Title: Equus caballus glutathione transferase (LOC100053249)

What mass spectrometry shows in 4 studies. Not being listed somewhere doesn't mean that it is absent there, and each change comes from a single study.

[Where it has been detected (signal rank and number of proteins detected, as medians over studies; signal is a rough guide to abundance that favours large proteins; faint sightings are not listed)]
* endometrium; no. 28 of 2000 (1 study)
* uterine fluid; no. 100 of 360 (1 study)
* synovial fluid; no. 270 of 670 (1 study)
* seminal plasma; no. 310 of 550 (1 study)